Title: Small molecules in human BeWo choriocarcinoma cells, positive-mode LC-MS

BeWo cells are derived from a human choriocarcinoma and are used as a model of placental trophoblast, including its hormone production. These vehicle-treated (0.05% DMSO, 24 h) control cells were washed, snap-frozen and analysed by reversed-phase LC-MS in positive ion mode.

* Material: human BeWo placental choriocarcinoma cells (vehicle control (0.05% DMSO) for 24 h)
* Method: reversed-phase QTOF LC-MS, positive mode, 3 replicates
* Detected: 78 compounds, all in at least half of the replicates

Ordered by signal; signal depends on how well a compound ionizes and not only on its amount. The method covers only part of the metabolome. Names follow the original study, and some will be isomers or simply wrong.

1. Isoleucine
2. Isovalerylcarnitine (tentative)
3. Pantothenic acid
4. Tyrosine
5. Tryptophan
6. Glutarylcarnitine (tentative)
7. Valine
8. 5-Aminopentanoic acid
9. Butyrylcarnitine (tentative)
10. Isobutyrylcarnitine (tentative)
11. Methionine
12. Proline
13. Pyridoxine
14. Choline
15. Glutathione disulfide
16. Pyroglutamic acid
17. N-Acetylserine
18. Glucose
19. Nicotinamide
20. CAR 3:0 (tentative)
21. Acetylcarnitine
22. 5'-Methylthioadenosine
23. Creatine
24. Arginine
25. Hypoxanthine
26. NAD+
27. Spermidine
28. Thiamine
29. Phosphocholine
30. Indole-3-acetaldehyde
31. Glucosamine
32. N-Acetylneuraminic acid
33. Folic acid
34. Serotonin
35. Xanthine
36. Hippuric acid
37. N-Acetylaspartic acid
38. Cholesterol
39. Creatinine
40. LPC 16:0
41. Glycerophosphocholine
42. Ethanolamine
43. Galactosamine
44. Lysine
45. N-Acetylphenylalanine
46. 4-Acetamidobutanoic acid
47. Azelaic acid
48. Progesterone
49. Kynurenine
50. MG 14:0
51. Riboflavin
52. 25-Hydroxycholesterol
53. S-Adenosylmethionine
54. MG 18:1
55. AMP
56. Biotin
57. Suberic acid
58. Dethiobiotin
59. Hexanoylcarnitine (tentative)
60. Kynurenic acid
61. Lumichrome
62. Thymidine	detected in 2 of 3
63. Citric acid	detected in 2 of 3
64. Homoserine
65. UDP-N-acetylgalactosamine
66. Biliverdin
67. Taurine
68. Ornithine
69. Thyroxine
70. gamma-Linolenic acid
71. Sebacic acid
72. Aspartic acid
73. S-Adenosylhomocysteine
74. gamma-Glutamylcysteine
75. Taurocholic acid
76. Glycocholic acid	detected in 2 of 3
77. Glycolithocholic acid	detected in 2 of 3
78. Cadaverine

Branched-chain amino acids and short-chain acylcarnitines such as isovaleryl-, butyryl- and glutarylcarnitine rank high, consistent with amino-acid catabolism; the acylcarnitine assignments are tentative. Progesterone is detected, which fits the steroidogenic nature of trophoblast-like cells. Several compounds, including ornithine, aspartate and taurocholic acid, were not detected.